Plasmodium falciparum PF3D7_0604100 – AP2 domain transcription factor

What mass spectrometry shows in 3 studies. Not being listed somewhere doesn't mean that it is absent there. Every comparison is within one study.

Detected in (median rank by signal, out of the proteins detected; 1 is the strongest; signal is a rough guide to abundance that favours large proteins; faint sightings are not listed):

  cultured cells | rank 2200 of 3700 (1 study)

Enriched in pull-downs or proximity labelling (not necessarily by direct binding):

  GFP-trap pull-downs from nuclear extract of mixed-stage asexual Plasmodium falciparum 3D7 parasites; PHD2-GFP pull-down vs control beads: 21× (n=4)
  GFP-trap pull-downs from nuclear extract of mixed-stage asexual Plasmodium falciparum 3D7 parasites; BDP1-GFP pull-down vs control beads: 2.8× (n=4)
  GFP-trap pull-downs from nuclear extract of mixed-stage asexual Plasmodium falciparum 3D7 parasites; PF3D7_0306100-GFP pull-down vs control beads: 3.5× (n=4)
  GFP-trap pull-downs from nuclear extract of mixed-stage asexual Plasmodium falciparum 3D7 parasites; PF3D7_1225200-GFP pull-down vs control beads: 5.6× (n=4)
  streptavidin pull-downs from Plasmodium falciparum 3D7 blood-stage parasites expressing 2xFKBP-PfVAP and FRB-miniTurbo; rapalog-induced miniTurbo recruitment to PfVAP vs no rapalog: 7.7× (n=3)